== Saccharomyces cerevisiae PER1 (Protein PER1) [P25625] ==

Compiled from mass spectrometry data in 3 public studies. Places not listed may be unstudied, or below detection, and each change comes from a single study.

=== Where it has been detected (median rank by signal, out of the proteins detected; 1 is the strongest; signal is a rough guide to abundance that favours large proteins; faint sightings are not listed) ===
* cultured cells | rank 2600 of 4400 (2 studies, 1700 to 3400)

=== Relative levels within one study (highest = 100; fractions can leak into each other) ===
* fractions of cultured cells: ER membranes, Rtn1 immunoisolation 100, carbonate-washed membranes 25, crude membranes 12, whole 5

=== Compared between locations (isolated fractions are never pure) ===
* Elo3-isolated ER membranes vs whole cell lysate [Saccharomyces cerevisiae cells expressing Elo3 bait grown in SCD complete medium]: 18-fold higher (n=3)
* Rtn1-isolated ER membranes vs whole cell lysate [Saccharomyces cerevisiae cells expressing Rtn1 bait grown in SCD complete medium]: 12-fold higher (n=3)